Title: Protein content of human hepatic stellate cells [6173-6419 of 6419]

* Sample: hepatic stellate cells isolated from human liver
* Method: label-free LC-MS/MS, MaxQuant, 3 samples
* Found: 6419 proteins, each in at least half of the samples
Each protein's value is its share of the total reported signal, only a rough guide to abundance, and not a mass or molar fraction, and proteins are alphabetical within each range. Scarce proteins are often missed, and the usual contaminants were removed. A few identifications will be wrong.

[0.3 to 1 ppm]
{"gene": "ABCC9", "protein_id": "O60706", "name": "ATP-binding cassette sub-family C member 9"}
{"gene": "ABHD2", "protein_id": "P08910", "name": "Monoacylglycerol lipase ABHD2"}
{"gene": "ABHD5", "protein_id": "Q8WTS1", "name": "1-acylglycerol-3-phosphate O-acyltransferase ABHD5"}
{"gene": "ABL2", "protein_id": "P42684", "name": "Tyrosine-protein kinase ABL2"}
{"gene": "ABT1", "protein_id": "Q9ULW3", "name": "Activator of basal transcription 1"}
{"gene": "ABTB1", "protein_id": "Q969K4", "name": "Ankyrin repeat and BTB/POZ domain-containing protein 1"}
{"gene": "ACBD6", "protein_id": "Q9BR61", "name": "Acyl-CoA-binding domain-containing protein 6"}
{"gene": "ACSS1", "protein_id": "Q9NUB1", "name": "Acetyl-coenzyme A synthetase 2-like, mitochondrial"}
{"gene": "ACTR5", "protein_id": "Q9H9F9", "name": "Actin-related protein 5"}
{"gene": "ACTR8", "protein_id": "Q9H981", "name": "Actin-related protein 8"}
{"gene": "AFG1L", "protein_id": "Q8WV93", "name": "AFG1-like ATPase"}
{"gene": "AGFG2", "protein_id": "O95081", "name": "Arf-GAP domain and FG repeat-containing protein 2"}
{"gene": "AHDC1", "protein_id": "Q5TGY3", "name": "Transcription factor Gibbin"}
{"gene": "ALKBH7", "protein_id": "Q9BT30", "name": "Alpha-ketoglutarate-dependent dioxygenase alkB homolog 7, mitochondrial"}
{"gene": "ANKS3", "protein_id": "Q6ZW76", "name": "Ankyrin repeat and SAM domain-containing protein 3"}
{"gene": "APC", "protein_id": "P25054", "name": "Adenomatous polyposis coli protein"}
{"gene": "APOBEC3B", "protein_id": "Q9UH17", "name": "DNA dC->dU-editing enzyme APOBEC-3B"}
{"gene": "ARHGAP12", "protein_id": "Q8IWW6", "name": "Rho GTPase-activating protein 12"}
{"gene": "ARHGAP31", "protein_id": "Q2M1Z3", "name": "Rho GTPase-activating protein 31"}
{"gene": "ARHGEF10L", "protein_id": "Q9HCE6", "name": "Rho guanine nucleotide exchange factor 10-like protein"}
{"gene": "ARID5B", "protein_id": "Q14865", "name": "AT-rich interactive domain-containing protein 5B"}
{"gene": "ATF6", "protein_id": "P18850", "name": "Cyclic AMP-dependent transcription factor ATF-6 alpha"}
{"gene": "ATF7IP", "protein_id": "Q6VMQ6", "name": "Activating transcription factor 7-interacting protein 1"}
{"gene": "B3GNT9", "protein_id": "Q6UX72", "name": "UDP-GlcNAc:betaGal beta-1,3-N-acetylglucosaminyltransferase 9"}
{"gene": "BBS7", "protein_id": "Q8IWZ6", "name": "BBSome complex member BBS7"}
{"gene": "BCL7B", "protein_id": "Q9BQE9", "name": "B-cell CLL/lymphoma 7 protein family member B"}
{"gene": "BOLA3", "protein_id": "Q53S33", "name": "BolA-like protein 3"}
{"gene": "BRAF", "protein_id": "P15056", "name": "Serine/threonine-protein kinase B-raf"}
{"gene": "BRD1", "protein_id": "O95696", "name": "Bromodomain-containing protein 1"}
{"gene": "BTBD9", "protein_id": "Q96Q07", "name": "BTB/POZ domain-containing protein 9"}
{"gene": "C15orf40", "protein_id": "Q8WUR7", "name": "UPF0235 protein C15orf40"}
{"gene": "C2", "protein_id": "P06681", "name": "Complement C2"}
{"gene": "C6orf89", "protein_id": "Q6UWU4", "name": "Bombesin receptor-activated protein C6orf89"}
{"gene": "CACHD1", "protein_id": "Q5VU97", "name": "VWFA and cache domain-containing protein 1"}
{"gene": "CASP9", "protein_id": "P55211", "name": "Caspase-9"}
{"gene": "CBLL1", "protein_id": "Q75N03", "name": "E3 ubiquitin-protein ligase Hakai"}
{"gene": "CCDC186", "protein_id": "Q7Z3E2", "name": "Coiled-coil domain-containing protein 186"}
{"gene": "CCDC85B", "protein_id": "Q15834", "name": "Coiled-coil domain-containing protein 85B"}
{"gene": "CCNL2", "protein_id": "Q96S94", "name": "Cyclin-L2"}
{"gene": "CETN2", "protein_id": "P41208", "name": "Centrin-2"}
{"gene": "CFAP410", "protein_id": "O43822", "name": "Cilia- and flagella-associated protein 410"}
{"gene": "CHSY3", "protein_id": "Q70JA7", "name": "Chondroitin sulfate synthase 3"}
{"gene": "CLDN12", "protein_id": "P56749", "name": "Claudin-12"}
{"gene": "CLIP4", "protein_id": "Q8N3C7", "name": "CAP-Gly domain-containing linker protein 4"}
{"gene": "CLK3", "protein_id": "P49761", "name": "Dual specificity protein kinase CLK3"}
{"gene": "CMTM8", "protein_id": "Q8IZV2", "name": "CKLF-like MARVEL transmembrane domain-containing protein 8"}
{"gene": "CNOT4", "protein_id": "O95628", "name": "CCR4-NOT transcription complex subunit 4"}
{"gene": "CNOT6L/CNOT6", "protein_id": "Q96LI5", "name": "CCR4-NOT transcription complex subunit 6-like"}
{"gene": "CPM", "protein_id": "P14384", "name": "Carboxypeptidase M"}
{"gene": "CRYBG1", "protein_id": "Q9Y4K1", "name": "Beta/gamma crystallin domain-containing protein 1"}
{"gene": "CRYBG3", "protein_id": "Q68DQ2", "name": "Very large A-kinase anchor protein"}
{"gene": "CSNK1E", "protein_id": "P49674", "name": "Casein kinase I isoform epsilon"}
{"gene": "CSNK1G1", "protein_id": "Q9HCP0", "name": "Casein kinase I isoform gamma-1"}
{"gene": "CTDSPL2", "protein_id": "Q05D32", "name": "CTD small phosphatase-like protein 2"}
{"gene": "CWF19L1", "protein_id": "Q69YN2", "name": "CWF19-like protein 1"}
{"gene": "CWF19L2", "protein_id": "Q2TBE0", "name": "CWF19-like protein 2"}
{"gene": "DACT3", "protein_id": "Q96B18", "name": "Dapper homolog 3"}
{"gene": "DCBLD1", "protein_id": "Q8N8Z6", "name": "Discoidin, CUB and LCCL domain-containing protein 1"}
{"gene": "DDX55", "protein_id": "Q8NHQ9", "name": "ATP-dependent RNA helicase DDX55"}
{"gene": "DGKQ", "protein_id": "P52824", "name": "Diacylglycerol kinase theta"}
{"gene": "DHRS13", "protein_id": "Q6UX07", "name": "Dehydrogenase/reductase SDR family member 13"}
{"gene": "DHX33", "protein_id": "Q9H6R0", "name": "ATP-dependent RNA helicase DHX33"}
{"gene": "DISC1", "protein_id": "Q9NRI5", "name": "Disrupted in schizophrenia 1 protein"}
{"gene": "DNAH3", "protein_id": "Q8TD57", "name": "Dynein axonemal heavy chain 3"}
{"gene": "DNAH9", "protein_id": "Q9NYC9", "name": "Dynein axonemal heavy chain 9"}
{"gene": "DNM3", "protein_id": "Q9UQ16", "name": "Dynamin-3"}
{"gene": "DPH2", "protein_id": "Q9BQC3", "name": "2-(3-amino-3-carboxypropyl)histidine synthase subunit 2"}
{"gene": "DTNBP1", "protein_id": "Q96EV8", "name": "Dysbindin"}
{"gene": "EDEM1", "protein_id": "Q92611", "name": "ER degradation-enhancing alpha-mannosidase-like protein 1"}
{"gene": "EEF2K", "protein_id": "O00418", "name": "Eukaryotic elongation factor 2 kinase"}
{"gene": "EMB", "protein_id": "Q6PCB8", "name": "Embigin"}
{"gene": "ENPP1", "protein_id": "P22413", "name": "Ectonucleotide pyrophosphatase/phosphodiesterase family member 1"}
{"gene": "ENTPD6", "protein_id": "O75354", "name": "Ectonucleoside triphosphate diphosphohydrolase 6"}
{"gene": "EPB41", "protein_id": "P11171", "name": "Protein 4.1"}
{"gene": "EPHB2", "protein_id": "P29323", "name": "Ephrin type-B receptor 2"}
{"gene": "EPN2", "protein_id": "O95208", "name": "Epsin-2"}
{"gene": "EXTL3", "protein_id": "O43909", "name": "Exostosin-like 3"}
{"gene": "FBXL4", "protein_id": "Q9UKA2", "name": "F-box/LRR-repeat protein 4"}
{"gene": "FBXO2", "protein_id": "Q9UK22", "name": "F-box only protein 2"}
{"gene": "FBXO42", "protein_id": "Q6P3S6", "name": "F-box only protein 42"}
{"gene": "FLRT3", "protein_id": "Q9NZU0", "name": "Leucine-rich repeat transmembrane protein FLRT3"}
{"gene": "FPGS", "protein_id": "Q05932", "name": "Folylpolyglutamate synthase, mitochondrial"}
{"gene": "GDPD1", "protein_id": "Q8N9F7", "name": "Lysophospholipase D GDPD1"}
{"gene": "GTPBP3", "protein_id": "Q969Y2", "name": "5-taurinomethyluridine-[tRNA] synthase subunit GTPB3, mitochondrial"}
{"gene": "HDAC3", "protein_id": "O15379", "name": "Histone deacetylase 3"}
{"gene": "HECA", "protein_id": "Q9UBI9", "name": "Headcase protein homolog"}
{"gene": "HEPH", "protein_id": "Q9BQS7", "name": "Hephaestin"}
{"gene": "HMGN5", "protein_id": "P82970", "name": "High mobility group nucleosome-binding domain-containing protein 5"}
{"gene": "HOOK2", "protein_id": "Q96ED9", "name": "Protein Hook homolog 2"}
{"gene": "IBTK", "protein_id": "Q9P2D0", "name": "Inhibitor of Bruton tyrosine kinase"}
{"gene": "ICOSLG", "protein_id": "O75144", "name": "ICOS ligand"}
{"gene": "IFFO2/IFFO1", "protein_id": "Q5TF58", "name": "Intermediate filament family orphan 2"}
{"gene": "IFI44", "protein_id": "Q8TCB0", "name": "Interferon-induced protein 44"}
{"gene": "IFRD2", "protein_id": "Q12894", "name": "Interferon-related developmental regulator 2"}
{"gene": "IFT172", "protein_id": "Q9UG01", "name": "Intraflagellar transport protein 172 homolog"}
{"gene": "IL1RAP", "protein_id": "Q9NPH3", "name": "Interleukin-1 receptor accessory protein"}
{"gene": "INO80", "protein_id": "Q9ULG1", "name": "Chromatin-remodeling ATPase INO80"}
{"gene": "INO80B", "protein_id": "Q9C086", "name": "INO80 complex subunit B"}
{"gene": "INSIG2", "protein_id": "Q9Y5U4", "name": "Insulin-induced gene 2 protein"}
{"gene": "IQSEC2", "protein_id": "Q5JU85", "name": "IQ motif and SEC7 domain-containing protein 2"}
{"gene": "ITPKB", "protein_id": "P27987", "name": "Inositol-trisphosphate 3-kinase B"}
{"gene": "JOSD2", "protein_id": "Q8TAC2", "name": "Josephin-2"}
{"gene": "KAT7", "protein_id": "O95251", "name": "Histone acetyltransferase KAT7"}
{"gene": "KAT8", "protein_id": "Q9H7Z6", "name": "Histone acetyltransferase KAT8"}
{"gene": "KCTD2", "protein_id": "Q14681", "name": "BTB/POZ domain-containing protein KCTD2"}
{"gene": "KCTD20", "protein_id": "Q7Z5Y7", "name": "BTB/POZ domain-containing protein KCTD20"}
{"gene": "KIAA1191", "protein_id": "Q96A73", "name": "Putative monooxygenase p33MONOX"}
{"gene": "KIF21A", "protein_id": "Q7Z4S6", "name": "Kinesin-like protein KIF21A"}
{"gene": "KIF26B", "protein_id": "Q2KJY2", "name": "Kinesin-like protein KIF26B"}
{"gene": "KLHDC4", "protein_id": "Q8TBB5", "name": "Kelch domain-containing protein 4"}
{"gene": "KRIT1", "protein_id": "O00522", "name": "Krev interaction trapped protein 1"}
{"gene": "LCMT2", "protein_id": "O60294", "name": "tRNA wybutosine-synthesizing protein 4"}
{"gene": "LENG1", "protein_id": "Q96BZ8", "name": "Leukocyte receptor cluster member 1"}
{"gene": "LIFR", "protein_id": "P42702", "name": "Leukemia inhibitory factor receptor"}
{"gene": "LIG4", "protein_id": "P49917", "name": "DNA ligase 4"}
{"gene": "LIMK1", "protein_id": "P53667", "name": "LIM domain kinase 1"}
{"gene": "LPIN3", "protein_id": "Q9BQK8", "name": "Phosphatidate phosphatase LPIN3"}
{"gene": "LRRC14", "protein_id": "Q15048", "name": "Leucine-rich repeat-containing protein 14"}
{"gene": "LRRC15", "protein_id": "Q8TF66", "name": "Leucine-rich repeat-containing protein 15"}
{"gene": "LRRN4CL", "protein_id": "Q8ND94", "name": "LRRN4 C-terminal-like protein"}
{"gene": "LRWD1", "protein_id": "Q9UFC0", "name": "Leucine-rich repeat and WD repeat-containing protein 1"}
{"gene": "MAU2", "protein_id": "Q9Y6X3", "name": "MAU2 chromatid cohesion factor homolog"}
{"gene": "MBIP", "protein_id": "Q9NS73", "name": "MAP3K12-binding inhibitory protein 1"}
{"gene": "MDC1", "protein_id": "Q14676", "name": "Mediator of DNA damage checkpoint protein 1"}
{"gene": "MED25", "protein_id": "Q71SY5", "name": "Mediator of RNA polymerase II transcription subunit 25"}
{"gene": "MED28", "protein_id": "Q9H204", "name": "Mediator of RNA polymerase II transcription subunit 28"}
{"gene": "MEN1", "protein_id": "O00255", "name": "Menin"}
{"gene": "MFSD6", "protein_id": "Q6ZSS7", "name": "Major facilitator superfamily domain-containing protein 6"}
{"gene": "MFSD9", "protein_id": "Q8NBP5", "name": "Major facilitator superfamily domain-containing protein 9"}
{"gene": "MITF", "protein_id": "O75030", "name": "Microphthalmia-associated transcription factor"}
{"gene": "MT-ND4L", "protein_id": "P03901", "name": "NADH-ubiquinone oxidoreductase chain 4L"}
{"gene": "MTG1", "protein_id": "Q9BT17", "name": "Mitochondrial ribosome-associated GTPase 1"}
{"gene": "MTG2", "protein_id": "Q9H4K7", "name": "Mitochondrial ribosome-associated GTPase 2"}
{"gene": "MXRA5", "protein_id": "Q9NR99", "name": "Matrix-remodeling-associated protein 5"}
{"gene": "NCOA2", "protein_id": "Q15596", "name": "Nuclear receptor coactivator 2"}
{"gene": "NECTIN3", "protein_id": "Q9NQS3", "name": "Nectin-3"}
{"gene": "NHSL3", "protein_id": "Q9P206", "name": "NHS-like protein 3"}
{"gene": "NPHP3", "protein_id": "Q7Z494", "name": "Nephrocystin-3"}
{"gene": "NPHP4", "protein_id": "O75161", "name": "Nephrocystin-4"}
{"gene": "NPRL3", "protein_id": "Q12980", "name": "GATOR1 complex protein NPRL3"}
{"gene": "NR2F6", "protein_id": "P10588", "name": "Nuclear receptor subfamily 2 group F member 6"}
{"gene": "OST4", "protein_id": "P0C6T2", "name": "Dolichyl-diphosphooligosaccharide--protein glycosyltransferase subunit 4"}
{"gene": "OXNAD1", "protein_id": "Q96HP4", "name": "Oxidoreductase NAD-binding domain-containing protein 1"}
{"gene": "PABIR1", "protein_id": "Q96E09", "name": "PPP2R1A-PPP2R2A-interacting phosphatase regulator 1"}
{"gene": "PAG1", "protein_id": "Q9NWQ8", "name": "Phosphoprotein associated with glycosphingolipid-enriched microdomains 1"}
{"gene": "PCSK6", "protein_id": "P29122", "name": "Proprotein convertase subtilisin/kexin type 6"}
{"gene": "PHACTR4", "protein_id": "Q8IZ21", "name": "Phosphatase and actin regulator 4"}
{"gene": "PHYHD1", "protein_id": "Q5SRE7", "name": "Phytanoyl-CoA dioxygenase domain-containing protein 1"}
{"gene": "PIK3CB", "protein_id": "P42338", "name": "Phosphatidylinositol 4,5-bisphosphate 3-kinase catalytic subunit beta isoform"}
{"gene": "PIK3CD", "protein_id": "O00329", "name": "Phosphatidylinositol 4,5-bisphosphate 3-kinase catalytic subunit delta isoform"}
{"gene": "PLA2G4C", "protein_id": "Q9UP65", "name": "Cytosolic phospholipase A2 gamma"}
{"gene": "PLAU", "protein_id": "P00749", "name": "Urokinase-type plasminogen activator"}
{"gene": "PLEKHG5", "protein_id": "O94827", "name": "Pleckstrin homology domain-containing family G member 5"}
{"gene": "PLEKHO1", "protein_id": "Q53GL0", "name": "Pleckstrin homology domain-containing family O member 1"}
{"gene": "POLR3B", "protein_id": "Q9NW08", "name": "DNA-directed RNA polymerase III subunit RPC2"}
{"gene": "POLR3D", "protein_id": "P05423", "name": "DNA-directed RNA polymerase III subunit RPC4"}
{"gene": "POU2F1", "protein_id": "P14859", "name": "POU domain, class 2, transcription factor 1"}
{"gene": "PPP1R37", "protein_id": "O75864", "name": "Protein phosphatase 1 regulatory subunit 37"}
{"gene": "PPP3CB", "protein_id": "P16298", "name": "Serine/threonine-protein phosphatase 2B catalytic subunit beta isoform"}
{"gene": "PRKAR2B", "protein_id": "P31323", "name": "cAMP-dependent protein kinase type II-beta regulatory subunit"}
{"gene": "PRMT9", "protein_id": "Q6P2P2", "name": "Protein arginine N-methyltransferase 9"}
{"gene": "PRUNE1", "protein_id": "Q86TP1", "name": "Exopolyphosphatase PRUNE1"}
{"gene": "RAPGEF2", "protein_id": "Q9Y4G8", "name": "Rap guanine nucleotide exchange factor 2"}
{"gene": "REXO4", "protein_id": "Q9GZR2", "name": "RNA exonuclease 4"}
{"gene": "RFC1", "protein_id": "P35251", "name": "Replication factor C subunit 1"}
{"gene": "RIF1", "protein_id": "Q5UIP0", "name": "Telomere-associated protein RIF1"}
{"gene": "RNASEL", "protein_id": "Q05823", "name": "2-5A-dependent ribonuclease"}
{"gene": "RNF130", "protein_id": "Q86XS8", "name": "E3 ubiquitin-protein ligase RNF130"}
{"gene": "RNF139", "protein_id": "Q8WU17", "name": "E3 ubiquitin-protein ligase RNF139"}
{"gene": "RNF26", "protein_id": "Q9BY78", "name": "E3 ubiquitin-protein ligase RNF26"}
{"gene": "RPIA", "protein_id": "P49247", "name": "Ribose-5-phosphate isomerase"}
{"gene": "RPS6KC1", "protein_id": "Q96S38", "name": "Ribosomal protein S6 kinase delta-1"}
{"gene": "RPUSD2", "protein_id": "Q8IZ73", "name": "Pseudouridylate synthase RPUSD2"}
{"gene": "RTN4IP1", "protein_id": "Q8WWV3", "name": "NAD(P)H oxidoreductase RTN4IP1, mitochondrial"}
{"gene": "SAP30", "protein_id": "O75446", "name": "Histone deacetylase complex subunit SAP30"}
{"gene": "SDCCAG8", "protein_id": "Q86SQ7", "name": "Serologically defined colon cancer antigen 8"}
{"gene": "SESN3", "protein_id": "P58005", "name": "Sestrin-3"}
{"gene": "SETDB1", "protein_id": "Q15047", "name": "Histone-lysine N-methyltransferase SETDB1"}
{"gene": "SETMAR", "protein_id": "Q53H47", "name": "Histone-lysine N-methyltransferase SETMAR"}
{"gene": "SGF29", "protein_id": "Q96ES7", "name": "SAGA-associated factor 29"}
{"gene": "SLC18B1", "protein_id": "Q6NT16", "name": "MFS-type transporter SLC18B1"}
{"gene": "SLC22A5", "protein_id": "O76082", "name": "Organic cation/carnitine transporter 2"}
{"gene": "SLC25A19", "protein_id": "Q9HC21", "name": "Mitochondrial thiamine pyrophosphate carrier"}
{"gene": "SLC35D2", "protein_id": "Q76EJ3", "name": "Nucleotide sugar transporter SLC35D2"}
{"gene": "SLC43A2", "protein_id": "Q8N370", "name": "Large neutral amino acids transporter small subunit 4"}
{"gene": "SMARCAD1", "protein_id": "Q9H4L7", "name": "SWI/SNF-related matrix-associated actin-dependent regulator of chromatin subfamily A containing DEAD/H box 1"}
{"gene": "SMC6", "protein_id": "Q96SB8", "name": "Structural maintenance of chromosomes protein 6"}
{"gene": "SP110", "protein_id": "Q9HB58", "name": "Sp110 nuclear body protein"}
{"gene": "SPEN", "protein_id": "Q96T58", "name": "Msx2-interacting protein"}
{"gene": "SPOCK1", "protein_id": "Q08629", "name": "Testican-1"}
{"gene": "SRFBP1", "protein_id": "Q8NEF9", "name": "Serum response factor-binding protein 1"}
{"gene": "STAT5B", "protein_id": "P51692", "name": "Signal transducer and activator of transcription 5B"}
{"gene": "SUGP1", "protein_id": "Q8IWZ8", "name": "SURP and G-patch domain-containing protein 1"}
{"gene": "SYBU", "protein_id": "Q9NX95", "name": "Syntabulin"}
{"gene": "SYNRG", "protein_id": "Q9UMZ2", "name": "Synergin gamma"}
{"gene": "TAB2", "protein_id": "Q9NYJ8", "name": "TGF-beta-activated kinase 1 and MAP3K7-binding protein 2"}
{"gene": "TAF5", "protein_id": "Q15542", "name": "Transcription initiation factor TFIID subunit 5"}
{"gene": "TAF8", "protein_id": "Q7Z7C8", "name": "Transcription initiation factor TFIID subunit 8"}
{"gene": "TARS3", "protein_id": "A2RTX5", "name": "Threonine--tRNA ligase 2, cytoplasmic"}
{"gene": "TBC1D12/TBC1D14", "protein_id": "O60347", "name": "TBC1 domain family member 12"}
{"gene": "TBL1X", "protein_id": "O60907", "name": "F-box-like/WD repeat-containing protein TBL1X"}
{"gene": "TCAF2", "protein_id": "A6NFQ2", "name": "TRPM8 channel-associated factor 2"}
{"gene": "TDP2", "protein_id": "O95551", "name": "Tyrosyl-DNA phosphodiesterase 2"}
{"gene": "TEAD1", "protein_id": "P28347", "name": "Transcriptional enhancer factor TEF-1"}
{"gene": "TENT2", "protein_id": "Q6PIY7", "name": "Poly(A) RNA polymerase GLD2"}
{"gene": "TFE3", "protein_id": "P19532", "name": "Transcription factor E3"}
{"gene": "TINF2", "protein_id": "Q9BSI4", "name": "TERF1-interacting nuclear factor 2"}
{"gene": "TLCD4", "protein_id": "Q96MV1", "name": "TLC domain-containing protein 4"}
{"gene": "TMCO4", "protein_id": "Q5TGY1", "name": "Transmembrane and coiled-coil domain-containing protein 4"}
{"gene": "TMCO6", "protein_id": "Q96DC7", "name": "Transmembrane and coiled-coil domain-containing protein 6"}
{"gene": "TMEM126B", "protein_id": "Q8IUX1", "name": "Complex I assembly factor TMEM126B, mitochondrial"}
{"gene": "TMEM209", "protein_id": "Q96SK2", "name": "Transmembrane protein 209"}
{"gene": "TMEM223", "protein_id": "A0PJW6", "name": "Transmembrane protein 223"}
{"gene": "TMEM268", "protein_id": "Q5VZI3", "name": "Transmembrane protein 268"}
{"gene": "TOP3A", "protein_id": "Q13472", "name": "DNA topoisomerase 3-alpha"}
{"gene": "TOPORS", "protein_id": "Q9NS56", "name": "E3 ubiquitin-protein ligase Topors"}
{"gene": "TPRN", "protein_id": "Q4KMQ1", "name": "Taperin"}
{"gene": "TRAF2", "protein_id": "Q12933", "name": "TNF receptor-associated factor 2"}
{"gene": "TRAF3IP1", "protein_id": "Q8TDR0", "name": "TRAF3-interacting protein 1"}
{"gene": "TRIM46", "protein_id": "Q7Z4K8", "name": "Tripartite motif-containing protein 46"}
{"gene": "TSPAN31", "protein_id": "Q12999", "name": "Tetraspanin-31"}
{"gene": "UNG", "protein_id": "P13051", "name": "Uracil-DNA glycosylase"}
{"gene": "USF2", "protein_id": "Q15853", "name": "Upstream stimulatory factor 2"}
{"gene": "USP20", "protein_id": "Q9Y2K6", "name": "Ubiquitin carboxyl-terminal hydrolase 20"}
{"gene": "USP32", "protein_id": "Q8NFA0", "name": "Ubiquitin carboxyl-terminal hydrolase 32"}
{"gene": "USP35", "protein_id": "Q9P2H5", "name": "Ubiquitin carboxyl-terminal hydrolase 35"}
{"gene": "UXT", "protein_id": "Q9UBK9", "name": "Protein UXT"}
{"gene": "VEZF1", "protein_id": "Q14119", "name": "Vascular endothelial zinc finger 1"}
{"gene": "WDR54", "protein_id": "Q9H977", "name": "WD repeat-containing protein 54"}
{"gene": "XIAP", "protein_id": "P98170", "name": "E3 ubiquitin-protein ligase XIAP"}
{"gene": "ZEB1", "protein_id": "P37275", "name": "Zinc finger E-box-binding homeobox 1"}
{"gene": "ZEB2", "protein_id": "O60315", "name": "Zinc finger E-box-binding homeobox 2"}
{"gene": "ZFC3H1", "protein_id": "O60293", "name": "Zinc finger C3H1 domain-containing protein"}
{"gene": "ZMYM2", "protein_id": "Q9UBW7", "name": "Zinc finger MYM-type protein 2"}
{"gene": "ZMYM3", "protein_id": "Q14202", "name": "Zinc finger MYM-type protein 3"}
{"gene": "ZNF148", "protein_id": "Q9UQR1", "name": "Zinc finger protein 148"}
{"gene": "ZNF277", "protein_id": "Q9NRM2", "name": "Zinc finger protein 277"}
{"gene": "ZNF444", "protein_id": "Q8N0Y2", "name": "Zinc finger protein 444"}
{"gene": "ZRSR2P1/ZRSR2", "protein_id": "Q15695", "name": "U2 small nuclear ribonucleoprotein auxiliary factor 35 kDa subunit-related protein 1"}

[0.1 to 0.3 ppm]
{"symbol": "CASP10", "protein_id": "Q92851", "protein": "Caspase-10"}
{"symbol": "CBX4", "protein_id": "O00257", "protein": "E3 SUMO-protein ligase CBX4"}
{"symbol": "ERICH5", "protein_id": "Q6P6B1", "protein": "Glutamate-rich protein 5"}
{"symbol": "FAM210B", "protein_id": "Q96KR6", "protein": "Protein FAM210B, mitochondrial"}
{"symbol": "MCRIP2", "protein_id": "Q9BUT9", "protein": "MAPK regulated corepressor interacting protein 2"}
{"symbol": "MIGA1", "protein_id": "Q8NAN2", "protein": "Mitoguardin 1"}
{"symbol": "TMEM132A", "protein_id": "Q24JP5", "protein": "Transmembrane protein 132A"}
{"symbol": "ZNF316", "protein_id": "A6NFI3", "protein": "Zinc finger protein 316"}